**Fggy, FGGY carbohydrate kinase domain containing, Rattus norvegicus**

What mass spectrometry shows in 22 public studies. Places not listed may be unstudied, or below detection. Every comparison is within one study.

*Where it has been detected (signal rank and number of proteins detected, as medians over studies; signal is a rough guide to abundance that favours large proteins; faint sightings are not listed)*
kidney; no. 1400 of 6200 (4 studies, 1200 to 1900)
liver; no. 1200 of 3500 (9 studies, middle half 1100 to 1400)
urine; no. 970 of 1900 (1 study)
primary hepatocytes; no. 1100 of 2200 (1 study)
kidney tubules; no. 2300 of 5900 (1 study)
neurointermediate lobe of pituitary; no. 3100 of 7400 (2 studies, 2200 to 3900)
spinal cord; no. 3300 of 6700 (2 studies, 2900 to 3600)
frontal cortex; no. 3400 of 6700 (1 study)
lung; no. 3700 of 7600 (2 studies, 3400 to 4100)
trigeminal ganglion; no. 3000 of 4800 (1 study)
glomerulus; no. 3900 of 6200 (1 study)
heart; no. 4000 of 6700 (1 study)
left ventricle; no. 3700 of 5400 (1 study)
right ventricle; no. 3700 of 5300 (1 study)

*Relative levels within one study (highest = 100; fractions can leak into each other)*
kidney 100, skeletal muscle 52, lung 35, testis 9

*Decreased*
low-dose disulfiram vs control diet — liver of adult male Sprague-Dawley rats fed a standard diet — 1.7x (n=8)
high-dose disulfiram vs control diet — liver of adult male Sprague-Dawley rats fed a standard diet — 1.9x (n=8)

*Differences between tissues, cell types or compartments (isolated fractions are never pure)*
brain vs liver — Rattus norvegicus — quantified only in liver (n=3)
tubules vs glomeruli, after ex vivo perifusion — Rattus norvegicus — 4.2x higher (n=3)
lung vs kidney — Rattus norvegicus — 3.1x lower (n=4)
leg muscle vs kidney — Rattus norvegicus — 1.7x lower (n=4)
testis vs kidney — Rattus norvegicus — 9.2x lower (n=4)
testis vs liver — Rattus norvegicus — quantified only in liver (n=3)